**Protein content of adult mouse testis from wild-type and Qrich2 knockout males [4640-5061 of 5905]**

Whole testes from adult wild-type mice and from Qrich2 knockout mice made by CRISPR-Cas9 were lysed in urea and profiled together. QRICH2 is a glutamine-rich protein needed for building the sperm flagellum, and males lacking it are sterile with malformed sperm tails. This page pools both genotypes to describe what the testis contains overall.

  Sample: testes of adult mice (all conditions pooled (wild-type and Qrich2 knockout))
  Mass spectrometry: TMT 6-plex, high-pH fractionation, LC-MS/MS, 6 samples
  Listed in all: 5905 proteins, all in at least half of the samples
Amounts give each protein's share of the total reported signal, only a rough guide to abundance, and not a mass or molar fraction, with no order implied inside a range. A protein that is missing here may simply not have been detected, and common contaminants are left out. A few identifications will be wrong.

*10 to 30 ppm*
  1700019A02Rik, RIKEN cDNA 1700019A02 gene [Q9DA74]
  1700120K04Rik, RIKEN cDNA 1700120K04 gene [Q9CQP7]
  2610318N02Rik, RIKEN cDNA 2610318N02 gene [Q80VT5]
  5730455P16Rik, Protein Njmu-R1 [Q9CYI0]
  Aass, Alpha-aminoadipic semialdehyde synthase, mitochondrial [Q99K67]
  Abhd17a, Alpha/beta hydrolase domain-containing protein 17A [Q99JW1]
  Abitram, Protein Abitram [Q80ZQ9]
  Ablim1, Actin-binding LIM protein 1 [Q8K4G5]
  Adam17, Disintegrin and metalloproteinase domain-containing protein 17 [Q9Z0F8]
  Adam24, Disintegrin and metalloproteinase domain-containing protein 24 [Q9R160]
  Adam25, Disintegrin and metalloproteinase domain-containing protein 25 [Q9R159]
  Adi1, Acireductone dioxygenase [Q99JT9]
  Agpat2, 1-acyl-sn-glycerol-3-phosphate acyltransferase beta [Q8K3K7]
  Agpat5, 1-acyl-sn-glycerol-3-phosphate acyltransferase epsilon [Q9D1E8]
  Akr1c14, 3-alpha-hydroxysteroid dehydrogenase type 1 [Q91WT7]
  Akt1, RAC-alpha serine/threonine-protein kinase [P31750]
  Anapc4, Anaphase-promoting complex subunit 4 [Q91W96]
  Ano1, Anoctamin-1 [Q8BHY3]
  Aox3, Aldehyde oxidase 3 [G3X982]
  Ap2s1, AP-2 complex subunit sigma [P62743]
  Ap4b1, AP-4 complex subunit beta-1 [Q9WV76]
  Aplf, Aprataxin and PNK-like factor [Q9D842]
  Arb2a, Cotranscriptional regulator ARB2A [Q3TNH5]
  Arhgap12, Rho GTPase-activating protein 12 [Q8C0D4]
  Arhgap35, Rho GTPase-activating protein 35 [Q91YM2]
  Arhgef12, Rho guanine nucleotide exchange factor 12 [Q8R4H2]
  Arpp19, cAMP-regulated phosphoprotein 19 [P56212]
  Arrb1, Beta-arrestin-1 [Q8BWG8]
  Atf7, Cyclic AMP-dependent transcription factor ATF-7 [Q8R0S1]
  Atp11c, Phospholipid-transporting ATPase 11C [Q9QZW0]
  Atp5mg, ATP synthase F(0) complex subunit g, mitochondrial [Q9CPQ8]
  Atp6ap1, V-type proton ATPase subunit S1 [Q9R1Q9]
  Atpaf2, ATP synthase mitochondrial F1 complex assembly factor 2 [Q91YY4]
  Atxn7l3b, Ataxin-7-like protein 3B [Q3UD01]
  Avl9, Late secretory pathway protein AVL9 homolog [Q80U56]
  Azin2, Antizyme inhibitor 2 [Q8BVM4]
  Bckdhb, 2-oxoisovalerate dehydrogenase subunit beta, mitochondrial [Q6P3A8]
  Bet1l, BET1-like protein [O35153]
  Bicd2, Protein bicaudal D homolog 2 [Q921C5]
  Birc2, Baculoviral IAP repeat-containing protein 2 [Q62210]
  Bloc1s5, Biogenesis of lysosome-related organelles complex 1 subunit 5 [Q8R015]
  Borcs7, BLOC-1-related complex subunit 7 [Q9CRC6]
  Bptf, Bromodomain PHD finger transcription factor [E9Q6A7]
  Brox, BRO1 domain-containing protein BROX [Q8K2Q7]
  Bzw2, eIF5-mimic protein 1 [Q91VK1]
  C8a, Complement component C8 alpha chain [Q8K182]
  Camlg, Guided entry of tail-anchored proteins factor CAMLG [P49070]
  Capn1, Calpain-1 catalytic subunit [O35350]
  Capn6, Calpain-6 [O35646]
  Catip, Ciliogenesis-associated TTC17-interacting protein [F7AAT1]
  Cavin2, Caveolae-associated protein 2 [Q63918]
  Ccdc127, Coiled-coil domain-containing protein 127 [Q3TC33]
  Ccser2, Coiled-coil serine rich 2 [A0A0R4J2A7]
  Cd9, CD9 antigen [P40240]
  Cdc42ep5, Cdc42 effector protein 5 [Q9Z0X0]
  Cenpo, Centromere protein O [Q8K015]
  Cep295nl, CEP295 N-terminal-like protein [Q497N6]
  Cetn3, Centrin-3 [O35648]
  Cfap61, Cilia- and flagella-associated protein 61 [Q8CEL2]
  Cfap90, Cilia- and flagella-associated protein 90 [Q9DAR0]
  Chp1, Calcineurin B homologous protein 1 [P61022]
  Cldnd1, Claudin domain-containing protein 1 [Q9CQX5]
  Cmc2, COX assembly mitochondrial protein 2 homolog [Q8K199]
  Cnp, 2',3'-cyclic-nucleotide 3'-phosphodiesterase [P16330]
  Coa7, Cytochrome c oxidase assembly factor 7 [Q921H9]
  Col11a1/Col5a1, Collagen alpha-1(XI) chain [Q61245]
  Col16a1, Collagen alpha-1(XVI) chain [Q8BLX7]
  Col4a3, Collagen alpha-3(IV) chain [Q9QZS0]
  Col6a6, Collagen alpha-6(VI) chain [Q8C6K9]
  Commd9, COMM domain-containing protein 9 [Q8K2Q0]
  Coro7, Coronin-7 [Q9D2V7]
  Cpeb4, Cytoplasmic polyadenylation element-binding protein 4 [Q7TN98]
  Cpn1, Carboxypeptidase N catalytic chain [Q9JJN5]
  Csnk1g1, Casein kinase I isoform gamma-1 [Q8BTH8]
  Cstl1, Cystatin-like 1 [Q80Y72]
  Ctdspl2, CTD small phosphatase-like protein 2 [Q8BG15]
  Ctnna3, Catenin alpha-3 [Q65CL1]
  Ctnnal1, Alpha-catulin [O88327]
  Ctu2, Cytoplasmic tRNA 2-thiolation protein 2 [Q3U308]
  Cylc1, Cylicin-1 [A0A1B0GR13]
  Cylc2, Cylicin N-terminal domain-containing protein [Q9D595]
  D030056L22Rik, Uncharacterized protein C9orf40 homolog [Q8VCE4]
  D3Ertd751e, UPF0462 protein C4orf33 homolog [Q8BGN2]
  Dap3, Small ribosomal subunit protein mS29 [Q9ER88]
  Ddx50, ATP-dependent RNA helicase DDX50 [Q99MJ9]
  Dgat1, Diacylglycerol O-acyltransferase 1 [Q9Z2A7]
  Dhdh, Trans-1,2-dihydrobenzene-1,2-diol dehydrogenase [Q9DBB8]
  Dhx40, Probable ATP-dependent RNA helicase DHX40 [Q6PE54]
  Dmc1, Meiotic recombination protein DMC1/LIM15 homolog [Q61880]
  Dnaaf6, Dynein axonemal assembly factor 6 [Q3KNI6]
  Dnah7b, Dynein axonemal heavy chain 7 [L7N1Y0]
  Dnajb7, DnaJ homolog subfamily B member 7 [Q9QYI8]
  Dnajb8, DnaJ homolog subfamily B member 8 [Q9QYI7]
  Dnajc15, DnaJ homolog subfamily C member 15 [Q78YY6]
  Dnajc16, DnaJ homolog subfamily C member 16 [Q80TN4]
  Dpp7, Dipeptidyl peptidase 2 [Q9ET22]
  Dpp8, Dipeptidyl peptidase 8 [Q80YA7]
  Dtnbp1, Dysbindin [Q91WZ8]
  Dynlrb1, Dynein light chain roadblock-type 1 [P62627]
  Ears2, Nondiscriminating glutamyl-tRNA synthetase EARS2, mitochondrial [Q9CXJ1]
  Ebp, 3-beta-hydroxysteroid-Delta(8),Delta(7)-isomerase [P70245]
  Eef1akmt1, EEF1A lysine methyltransferase 1 [Q9CY45]
  Efcab14, EF-hand calcium-binding domain-containing protein 14 [Q8BGQ6]
  Egfr, Epidermal growth factor receptor [Q01279]
  Ehbp1, EH domain-binding protein 1 [Q69ZW3]
  Ei24, Etoposide-induced protein 2.4 [Q61070]
  Eif4e2, Eukaryotic translation initiation factor 4E type 2 [Q8BMB3]
  Emc10, ER membrane protein complex subunit 10 [Q3TAS6]
  Emc4, ER membrane protein complex subunit 4 [Q9CZX9]
  Emd, Emerin [O08579]
  Emilin1, EMILIN-1 [Q99K41]
  Epg5, Ectopic P granules protein 5 homolog [Q80TA9]
  Etnk1, Ethanolamine kinase 1 [Q9D4V0]
  Exosc9, Exosome complex component RRP45 [Q9JHI7]
  Fam187b, Protein FAM187B [Q0VAY3]
  Fam20b, Glycosaminoglycan xylosylkinase [Q8VCS3]
  Fam210b, Protein FAM210B, mitochondrial [Q9D8B6]
  Fam3c, Protein FAM3C [Q91VU0]
  Fam89b, Leucine repeat adapter protein 25 [Q9QUI1]
  Fars2, Phenylalanine--tRNA ligase, mitochondrial [Q99M01]
  Fbxo22, F-box only protein 22 [Q78JE5]
  Fbxo6, F-box only protein 6 [Q9QZN4]
  Fbxw8, F-box/WD repeat-containing protein 8 [Q8BIA4]
  Fdft1, Squalene synthase [P53798]
  Fgl2, Fibroleukin [P12804]
  Fnbp1, Formin-binding protein 1 [Q80TY0]
  Fnbp4, Formin-binding protein 4 [Q6ZQ03]
  Foxk1, Forkhead box protein K1 [P42128]
  Frg1, Protein FRG1 [P97376]
  Fsd1, Fibronectin type III and SPRY domain-containing protein 1 [Q7TPM6]
  Fsip2l, Fibrous sheath-interacting protein 2-like [A2AF73]
  Gab2, GRB2-associated-binding protein 2 [Q9Z1S8]
  Gabpa, GA-binding protein alpha chain [Q00422]
  Galns, N-acetylgalactosamine-6-sulfatase [Q571E4]
  Garnl3, GTPase-activating Rap/Ran-GAP domain-like protein 3 [Q3V0G7]
  Gbe1, 1,4-alpha-glucan-branching enzyme [Q9D6Y9]
  Gcsh, Glycine cleavage system H protein, mitochondrial [Q91WK5]
  Gemin4, Gem (Nuclear organelle) associated protein 4 [Q8K1K1]
  Gfm2, Ribosome-releasing factor 2, mitochondrial [Q8R2Q4]
  Gipc1, PDZ domain-containing protein GIPC1 [Q9Z0G0]
  Git2, ARF GTPase-activating protein GIT2 [Q9JLQ2]
  Gm4779, Predicted gene 4779 [A0A1B0GR91]
  Gm4985 [A2ALC6]
  Gm773, Gene model 773, (NCBI) [Q3TML4]
  Gmnn, Geminin [O88513]
  Gorasp1, Golgi reassembly-stacking protein 1 [Q91X51]
  Gpatch1, G patch domain-containing protein 1 [Q9DBM1]
  Gpm6b, Neuronal membrane glycoprotein M6-b [P35803]
  Gprasp2, G-protein coupled receptor-associated sorting protein 2 [Q8BUY8]
  Gramd1a, Protein Aster-A [Q8VEF1]
  Gramd1c, Protein Aster-C [Q8CI52]
  Gsk3b, Glycogen synthase kinase-3 beta [Q9WV60]
  Gtf2a1, Transcription initiation factor IIA subunit 1 [Q99PM3]
  Gtf2a1l, TFIIA-alpha and beta-like factor [Q8R4I4]
  Gyg1, Glycogenin-1 [Q9R062]
  H2-D1, H-2 class I histocompatibility antigen, D-B alpha chain [P01899]
  H2al3, H2A histone family member L3 [Q9D4U4]
  Haus6, Uncharacterized protein [Q8CB73]
  Hp1bp3, Heterochromatin protein 1-binding protein 3 [Q3TEA8]
  Ighv1-15, Immunoglobulin heavy variable 1-15 [A0A0A6YXA5]
  Ighv2-9-1, Ig heavy chain V region PJ14 [P01820]
  Ikbip, Inhibitor of nuclear factor kappa-B kinase-interacting protein [Q9DBZ1]
  Immp2l, Mitochondrial inner membrane protease subunit 2 [Q8BPT6]
  Inpp4a, Type I inositol 3,4-bisphosphate 4-phosphatase [Q3UEQ1]
  Ints5, Integrator complex subunit 5 [Q8CHT3]
  Iqca1l, IQ and AAA domain-containing protein 1-like [A6H690]
  Irf2bp1, Interferon regulatory factor 2-binding protein 1 [Q8R3Y8]
  Irf3, Interferon regulatory factor 3 [P70671]
  Irgq, Immunity-related GTPase family Q protein [Q8VIM9]
  Itpr3, Inositol 1,4,5-trisphosphate-gated calcium channel ITPR3 [P70227]
  Itprid2, Protein ITPRID2 [Q922B9]
  Jakmip1, Janus kinase and microtubule-interacting protein 1 [Q8BVL9]
  Jpt2, Jupiter microtubule associated homolog 2 [Q6PGH2]
  Katna1, Katanin p60 ATPase-containing subunit A1 [Q9WV86]
  Kcmf1, E3 ubiquitin-protein ligase KCMF1 [Q80UY2]
  Kctd18, Potassium channel tetramerisation domain containing 18 [E0CZ26]
  Khdc4, KH homology domain-containing protein 4 [Q3TCX3]
  Kiaa0513, Uncharacterized protein KIAA0513 [Q8R0A7]
  Klkb1, Plasma kallikrein [P26262]
  Knl1, Outer kinetochore KNL1 complex subunit KNL1 [Q66JQ7]
  Laptm4a [E9QLR3]
  Lemd3, Inner nuclear membrane protein Man1 [Q9WU40]
  Leng8, Leukocyte receptor cluster member 8 homolog [Q8CBY3]
  Letm2, LETM1 domain-containing protein LETM2, mitochondrial [Q7TNU7]
  Lgals9, Galectin-9 [O08573]
  Lrg1, Leucine-rich HEV glycoprotein [Q91XL1]
  Lrrc36, Leucine-rich repeat-containing protein 36 [Q3V0M2]
  Lrrc71, Leucine-rich repeat-containing protein 71 [Q9D3W5]
  Lrriq4, Leucine-rich repeat and IQ domain-containing protein 4 [A6H6A4]
  Lsr, Lipolysis-stimulated lipoprotein receptor [Q99KG5]
  Luzp1, Leucine zipper protein 1 [Q8R4U7]
  Lxn, Latexin [P70202]
  Ly6k, Lymphocyte antigen 6K [Q9CWP4]
  Lyrm9, LYR motif-containing protein 9 [Q3UN90]
  Maged2, Melanoma-associated antigen D1 [Q99PB4]
  Magt1, Dolichyl-diphosphooligosaccharide--protein glycosyltransferase subunit MAGT1 [Q9CQY5]
  Man2a2, Alpha-mannosidase 2x [Q8BRK9]
  Map3k19, Mitogen-activated protein kinase kinase kinase 19 [E9Q3S4]
  Mapk8ip3, C-Jun-amino-terminal kinase-interacting protein 3 [Q9ESN9]
  Mast2, Microtubule-associated serine/threonine-protein kinase 2 [Q60592]
  Mblac1, Metallo-beta-lactamase domain-containing protein 1 [Q8BWY4]
  Mboat7, Membrane-bound acylglycerophosphatidylinositol O-acyltransferase MBOAT7 [Q8CHK3]
  Mcl1, Induced myeloid leukemia cell differentiation protein Mcl-1 homolog [P97287]
  Meak7, MTOR-associated protein MEAK7 [Q8K0P3]
  Mettl13, eEF1A lysine and N-terminal methyltransferase [Q91YR5]
  Mettl14, N(6)-adenosine-methyltransferase non-catalytic subunit METTL14 [Q3UIK4]
  Mgll, Monoglyceride lipase [O35678]
  Mindy1, Ubiquitin carboxyl-terminal hydrolase MINDY-1 [Q76LS9]
  Mindy4, Probable ubiquitin carboxyl-terminal hydrolase MINDY-4 [Q3UQI9]
  Mlf2, Myeloid leukemia factor 2 [Q99KX1]
  Mmaa, Methylmalonic aciduria type A homolog, mitochondrial [Q8C7H1]
  Mr1, Major histocompatibility complex class I-related protein 1 [Q8HWB0]
  Mrfap1, MORF4 family-associated protein 1 [Q9CQL7]
  Mroh7, Maestro heat-like repeat-containing protein family member 7 [A2AVR2]
  Mrpl22, Large ribosomal subunit protein uL22m [Q8BU88]
  Mrpl41, Large ribosomal subunit protein mL41 [Q9CQN7]
  Mrpl45, Large ribosomal subunit protein mL45 [Q9D0Q7]
  Mrps26, Small ribosomal subunit protein mS26 [Q80ZS3]
  Mrrf, Ribosome-recycling factor, mitochondrial [Q9D6S7]
  Mthfr, Methylenetetrahydrofolate reductase (NADPH) [Q9WU20]
  Mup10, Major urinary protein 6 [A2BIN1]
  Myl9, Myosin regulatory light polypeptide 9 [Q9CQ19]
  Ncaph, Condensin complex subunit 2 [Q8C156]
  Ndc1, Nucleoporin NDC1 [Q8VCB1]
  Ndufaf1, Complex I intermediate-associated protein 30, mitochondrial [Q9CWX2]
  Ndufaf7, Protein arginine methyltransferase NDUFAF7, mitochondrial [Q9CWG8]
  Ndufaf8, NADH dehydrogenase [ubiquinone] 1 alpha subcomplex assembly factor 8 [A2AMZ4]
  Ndufb4, NADH dehydrogenase [ubiquinone] 1 beta subcomplex subunit 4 [Q9CQC7]
  Ndufb7, NADH dehydrogenase [ubiquinone] 1 beta subcomplex subunit 7 [Q9CR61]
  Necap1, Adaptin ear-binding coat-associated protein 1 [Q9CR95]
  Neo1, Neogenin [P97798]
  Nfyc, Nuclear transcription factor Y subunit gamma [P70353]
  Nle1, Notchless protein homolog 1 [Q8VEJ4]
  Nlrx1, NLR family member X1 [Q3TL44]
  Nop10, H/ACA ribonucleoprotein complex subunit 3 [Q9CQS2]
  Nscme3l, MAGE domain-containing protein [Q9DA56]
  Nsd2, Histone-lysine N-methyltransferase NSD2 [Q8BVE8]
  Nudt12, NAD-capped RNA hydrolase NUDT12 [Q9DCN1]
  Nudt16l2, U8 snoRNA-decapping enzyme [E9Q9G1]
  Nudt5, ADP-sugar pyrophosphatase [Q9JKX6]
  Nuf2, Kinetochore protein Nuf2 [Q99P69]
  Nup42, Nucleoporin NUP42 [Q8CIC2]
  Ociad2, OCIA domain-containing protein 2 [Q9D8W7]
  Osbpl10, Oxysterol-binding protein-related protein 10 [S4R1M9]
  Otud3, OTU domain-containing protein 3 [B1AZ99]
  Oxa1l, Mitochondrial inner membrane protein OXA1L [Q8BGA9]
  Pakap, PALM2-AKAP2 fusion protein [O54931]
  Paox, Peroxisomal N(1)-acetyl-spermine/spermidine oxidase [Q8C0L6]
  Papolg, Poly(A) polymerase gamma [Q6PCL9]
  Pctp, Phosphatidylcholine transfer protein [P53808]
  Pdcl, Phosducin-like protein [Q9DBX2]
  Pex5l, PEX5-related protein [F8SLQ6]
  Phax, Phosphorylated adapter RNA export protein [Q9JJT9]
  Phf1, PHD finger protein 1 [Q9Z1B8]
  Phkb, Phosphorylase b kinase regulatory subunit beta [Q7TSH2]
  Phkg2, Phosphorylase b kinase gamma catalytic chain, liver/testis isoform [Q9DB30]
  Pin4, Peptidyl-prolyl cis-trans isomerase NIMA-interacting 4 [Q9CWW6]
  Pip4k2a, Phosphatidylinositol 5-phosphate 4-kinase type-2 alpha [O70172]
  Plcd3, 1-phosphatidylinositol 4,5-bisphosphate phosphodiesterase delta-3 [Q8K2J0]
  Pld6, Mitochondrial cardiolipin hydrolase [Q5SWZ9]
  Plekhf2, Pleckstrin homology domain-containing family F member 2 [Q91WB4]
  Plk1, Serine/threonine-protein kinase PLK1 [Q07832]
  Plpp3, Phospholipid phosphatase 3 [Q99JY8]
  Pls3, Plastin-3 [Q99K51]
  Poc1a, POC1 centriolar protein homolog A [Q8JZX3]
  Polr2i, DNA-directed RNA polymerase II subunit RPB9 [P60898]
  Polr3a, DNA-directed RNA polymerase [B2RXC6]
  Pon1, Serum paraoxonase/arylesterase 1 [P52430]
  Ppif, Peptidyl-prolyl cis-trans isomerase F, mitochondrial [Q99KR7]
  Ppil3, Peptidyl-prolyl cis-trans isomerase-like 3 [Q9D6L8]
  Ppp1ca, Serine/threonine-protein phosphatase PP1-alpha catalytic subunit [P62137]
  Ppp1r11, E3 ubiquitin-protein ligase PPP1R11 [Q8K1L5]
  Ppp1r37, Protein phosphatase 1 regulatory subunit 37 [Q8BKR5]
  Pptc7, Protein phosphatase PTC7 homolog [Q6NVE9]
  Pqbp1, Polyglutamine-binding protein 1 [Q91VJ5]
  Prkcb, Protein kinase C beta type [P68404]
  Prkci, Protein kinase C iota type [Q62074]
  Prm3, Protamine-3 [Q62100]
  Prpf38a, Pre-mRNA-splicing factor 38A [Q4FK66]
  Prss52, Serine protease 52 [Q9D9M0]
  Prss55, Serine protease 55 [Q14BX2]
  Pten, Phosphatidylinositol 3,4,5-trisphosphate 3-phosphatase and dual-specificity protein phosphatase PTEN [O08586]
  Ptk2b, Protein-tyrosine kinase 2-beta [Q9QVP9]
  Pwp1, Periodic tryptophan protein 1 homolog [Q99LL5]
  Q5EBG8, Uncharacterized protein C1orf50 homolog
  Q80WR5, UPF0688 protein C1orf174 homolog
  Q8C3W1, Uncharacterized protein C1orf198 homolog
  Q8VE95, UPF0598 protein C8orf82 homolog
  Q9DAQ4, Uncharacterized protein C2orf81 homolog
  Qpct, Glutaminyl-peptide cyclotransferase [Q9CYK2]
  Qrich2, Glutamine rich 2 [A0A140LIY9]
  Rab4a, Ras-related protein Rab-4A [P56371]
  Rabl6, Rab-like protein 6 [Q5U3K5]
  Ralgapa2, Ral GTPase-activating protein subunit alpha-2 [A3KGS3]
  Rapgef6, Rap guanine nucleotide exchange factor (GEF) 6 [Q5NCJ4]
  Rasal1, RasGAP-activating-like protein 1 [Q9Z268]
  Rasl2-9, GTP-binding nuclear protein Ran, testis-specific isoform [Q61820]
  Rbm42, RNA-binding protein 42 [Q91V81]
  Rbmyf9/Rbmy, RNA-binding motif protein, Y chromosome, family 9 [Q60990]
  Rchy1, RING finger and CHY zinc finger domain-containing protein 1 [Q9CR50]
  Rfc1, Replication factor C subunit 1 [P35601]
  Rfx2, DNA-binding protein RFX2 [P48379]
  Rida, 2-iminobutanoate/2-iminopropanoate deaminase [P52760]
  Rigi, Antiviral innate immune response receptor RIG-I [Q6Q899]
  Rnf121, E3 ubiquitin ligase Rnf121 [Q8R1Z9]
  Rnf146, E3 ubiquitin-protein ligase RNF146 [Q9CZW6]
  Rnf185, E3 ubiquitin-protein ligase RNF185 [Q91YT2]
  Rnf7, RING-box protein 2 [Q9WTZ1]
  Rngtt, mRNA-capping enzyme [O55236]
  Rp2, Protein XRP2 [Q9EPK2]
  rp9, Retinitis pigmentosa 9 protein homolog [P97762]
  Rpap1, RNA polymerase II-associated protein 1 [Q80TE0]
  Rpl22l1, Ribosomal protein eL22-like 1 [Q9D7S7]
  Rpusd2, Pseudouridylate synthase RPUSD2 [Q149F1]
  S100a13, Protein S100-A13 [P97352]
  Scaf8, SR-related and CTD-associated factor 8 [Q6DID3]
  Scai, Protein SCAI [Q8C8N2]
  Scyl2, SCY1-like protein 2 [Q8CFE4]
  Sdccag8, Serologically defined colon cancer antigen 8 homolog [Q80UF4]
  Sde2, Splicing regulator SDE2 [Q8K1J5]
  Selenop, Selenoprotein P [P70274]
  Sema5b, Semaphorin-5B [Q60519]
  Senp3, Sentrin-specific protease 3 [Q9EP97]
  Septin12, Septin 12 [Q9D9U8]
  Serpina3n, Serine protease inhibitor A3N [Q91WP6]
  Setd1a, Histone-lysine N-methyltransferase SETD1A [E9PYH6]
  Sft2d3, Vesicle transport protein SFT2C [Q9CSV6]
  Sgk3, Serine/threonine-protein kinase Sgk3 [Q9ERE3]
  Simc1, SUMO-interacting motif-containing protein 1 [E9Q6E9]
  Slain1, SLAIN motif-containing protein 1 [Q68FF7]
  Slc25a35, Solute carrier family 25 member 35 [Q5SWT3]
  Slc2a1, Solute carrier family 2, facilitated glucose transporter member 1 [P17809]
  Slc30a9, Proton-coupled zinc antiporter SLC30A9, mitochondrial [Q5IRJ6]
  Slc39a11, Zinc transporter ZIP11 [Q8BWY7]
  Slc47a2, Multidrug and toxin extrusion protein 2 [Q3V050]
  Slc4a1, Band 3 anion transport protein [P04919]
  Slc52a3, Solute carrier family 52, riboflavin transporter, member 3 [Q9D6X5]
  Smap2, Stromal membrane-associated protein 2 [Q7TN29]
  Smn1, Survival motor neuron protein [P97801]
  Sms, Spermine synthase [P97355]
  Snapin, SNARE-associated protein Snapin [Q9Z266]
  Snf8, Vacuolar-sorting protein SNF8 [Q9CZ28]
  Snx14, Sorting nexin-14 [Q8BHY8]
  Snx19, Sorting nexin-19 [Q6P4T1]
  Spaca7, Sperm acrosome-associated protein 7 [Q9D2S4]
  Spaca7b, Sperm acrosome associated 7B [Q9DAA5]
  Spata17, Spermatogenesis-associated protein 17 [Q9D552]
  Spatc1l, Speriolin-like protein [Q9D9W0]
  Spc24, Kinetochore protein Spc24 [Q9D083]
  Spef2, Sperm flagellar protein 2 [Q8C9J3]
  Sprtn, DNA-dependent metalloprotease SPRTN [G3X912]
  Srcin1, SRC kinase signaling inhibitor 1 [Q9QWI6]
  Srp14, Signal recognition particle 14 kDa protein [P16254]
  Ssmem1, 1700025E21Rik protein [Q78FQ7]
  Stag1, Cohesin subunit SA-1 [Q9D3E6]
  Strn3, Striatin-3 [Q9ERG2]
  Sult1a1, Sulfotransferase 1A1 [P52840]
  Svil, Supervillin [Q8K4L3]
  Syce1l, Synaptonemal complex central element protein 1-like [Q5D525]
  Syce3, Synaptonemal complex central element protein 3 [B5KM66]
  Tacc2, Transforming acidic coiled-coil-containing protein 2 [Q9JJG0]
  Taf9b, Transcription initiation factor TFIID subunit 9B [Q6NZA9]
  Tasp1, Threonine aspartase 1 [Q8R1G1]
  Tbc1d10b, TBC1 domain family member 10B [Q8BHL3]
  Tbpl1, TATA box-binding protein-like 1 [P62340]
  Tcf20, Transcription factor 20 [Q9EPQ8]
  Tctn2, Tectonic-2 [Q2MV57]
  Tefm, Transcription elongation factor, mitochondrial [Q5SSK3]
  Tektl1, Tektin-like protein 1 [Q9D4K7]
  Telo2, Telomere length regulation protein TEL2 homolog [Q9DC40]
  Terb1, Telomere repeats-binding bouquet formation protein 1 [Q8C0V1]
  Tesk1, Dual specificity testis-specific protein kinase 1 [O70146]
  Tex55, Testis-specific expressed protein 55 [A6X8Z9]
  Thoc6, THO complex subunit 6 homolog [Q5U4D9]
  Thoc7, THO complex subunit 7 homolog [Q7TMY4]
  Tlcd4, TLC domain-containing protein 4 [Q8CGF5]
  Tle3, Transducin-like enhancer protein 3 [Q08122]
  Tmcc1, Transmembrane and coiled-coil domains protein 1 [Q69ZZ6]
  Tmem106b, Transmembrane protein 106B [Q80X71]
  Tmem129, E3 ubiquitin-protein ligase TM129 [Q8K304]
  Tmem19, Transmembrane protein 19 [Q91W52]
  Tmem263, Transmembrane protein 263 [Q9DAM7]
  Tnfaip2, Tumor necrosis factor alpha-induced protein 2 [Q61333]
  Trappc1, Trafficking protein particle complex subunit 1 [Q5NCF2]
  Trim32, E3 ubiquitin-protein ligase TRIM32 [Q8CH72]
  Trim41, E3 ubiquitin-protein ligase TRIM41 [Q5NCC3]
  Tsc1, Hamartin [Q9EP53]
  Tsc2, Tuberin [Q61037]
  Tsnaxip1, Translin-associated factor X-interacting protein 1 [Q99P25]
  Tspan31, Tetraspanin-31 [Q9CQ88]
  Tsr2, Pre-rRNA-processing protein TSR2 homolog [Q8C8T8]
  Tssk4, Testis-specific serine/threonine-protein kinase 4 [Q9D411]
  Ttll5, Tubulin polyglutamylase TTLL5 [Q8CHB8]
  Tubgcp3, Gamma-tubulin complex component 3 [P58854]
  Txn2, Thioredoxin, mitochondrial [P97493]
  Uap1, UDP-N-acetylhexosamine pyrophosphorylase [Q91YN5]
  Ube2q1, Ubiquitin-conjugating enzyme E2 Q1 [Q7TSS2]
  Ube2r2, Ubiquitin-conjugating enzyme E2 R2 [Q6ZWZ2]
  Ube2v1, Ubiquitin-conjugating enzyme E2 variant 1 [Q9CZY3]
  Uimc1, BRCA1-A complex subunit RAP80 [Q5U5Q9]
  Uqcc3, Ubiquinol-cytochrome-c reductase complex assembly factor 3 [Q8K2T4]
  Uros, Uroporphyrinogen-III synthase [P51163]
  Usp46/Usp12, Ubiquitin carboxyl-terminal hydrolase 46 [P62069]
  Vamp7, Vesicle-associated membrane protein 7 [P70280]
  Vps26c, Vacuolar protein sorting-associated protein 26C [O35075]
  Vps45, Vacuolar protein sorting-associated protein 45 [P97390]
  Vps51, Vacuolar protein sorting-associated protein 51 homolog [Q3UVL4]
  Vrk3, Serine/threonine-protein kinase VRK3 [Q8K3G5]
  Vwa3a, von Willebrand factor A domain-containing protein 3A [Q3UVV9]
  Washc3, WASH complex subunit 3 [Q9CR27]
  Washc4, WASH complex subunit 4 [Q3UMB9]
  Wbp4, WW domain-binding protein 4 [Q61048]
  Wdr83, WD repeat domain-containing protein 83 [Q9DAJ4]
  Wnk4, Serine/threonine-protein kinase WNK4 [Q80UE6]
  Ythdf2, YTH domain-containing family protein 2 [Q91YT7]
  Zc3hav1, Zinc finger CCCH-type antiviral protein 1 [Q3UPF5]
  Zcchc13, CCHC-type zinc finger nucleic acid binding protein [Q9D548]
  Zfyve27, Protrudin [Q3TXX3]
  Znf706, Zinc finger protein 706 [Q9D115]
  Znf830, Zinc finger protein 830 [Q8R1N0]
  Znhit2, Zinc finger HIT domain-containing protein 2 [Q9QY66]
  Zswim8, Zinc finger SWIM domain-containing protein 8 [Q3UHH1]